**APZ42_030435 – 60S ribosomal protein L14 in Daphnia magna**

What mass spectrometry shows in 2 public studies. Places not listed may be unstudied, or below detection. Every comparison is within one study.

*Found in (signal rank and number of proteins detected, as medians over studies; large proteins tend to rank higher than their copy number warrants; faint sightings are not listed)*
whole body [no. 89 of 4400 (1 study)]
gut [no. 110 of 5000 (1 study)]
whole organism [no. 100 of 2300 (1 study)]